== Serine/threonine-protein kinase CHK1 (CHK1) in Saccharomyces cerevisiae [P38147] ==

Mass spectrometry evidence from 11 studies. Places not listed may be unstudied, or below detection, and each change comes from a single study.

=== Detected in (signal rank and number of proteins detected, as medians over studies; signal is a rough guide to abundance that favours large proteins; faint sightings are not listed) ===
• cultured cells; #2400 of 3900 (7 studies, 1000 to 3000)

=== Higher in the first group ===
• 2 h recovery vs YPE growth, wild type — Saccharomyces cerevisiae cells — 2.1× (n=3)

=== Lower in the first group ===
• nitrogen limitation (C/N 30) vs carbon limitation — Saccharomyces cerevisiae chemostat cultures at dilution rate 0.2 per hour — 1.4× (n=2)
• nitrogen limitation (C/N 50) vs carbon limitation — Saccharomyces cerevisiae chemostat cultures at dilution rate 0.2 per hour — 1.7× (n=2)
• 2 h glycerol at 37°C vs glucose, wild type — Saccharomyces cerevisiae BY4741 cells — 5.2× (n=4)

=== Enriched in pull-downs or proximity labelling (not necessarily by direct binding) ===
• GFP-Sgt1 pull-down vs GFP alone, at 30 °C — anti-GFP pull-downs from Saccharomyces cerevisiae cells expressing GFP or GFP-Sgt1 — 2.1× (n=4)

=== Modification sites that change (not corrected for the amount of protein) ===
• S286 phosphorylation (P38147): nitrogen starvation vs exponential growth, wild type — Saccharomyces cerevisiae wild-type cells grown in synthetic dextrose complete medium — 1.7× lower (n=6)
• S4 phosphorylation (P38147): nitrogen starvation vs exponential growth, wild type — Saccharomyces cerevisiae wild-type cells grown in synthetic dextrose complete medium — 2.5× lower (n=6)
• T321 phosphorylation (P38147): nitrogen starvation vs exponential growth, wild type — Saccharomyces cerevisiae wild-type cells grown in synthetic dextrose complete medium — 2.3× lower (n=6)
• T376 phosphorylation (P38147): nitrogen starvation vs exponential growth, wild type — Saccharomyces cerevisiae wild-type cells grown in synthetic dextrose complete medium — 2× lower (n=6)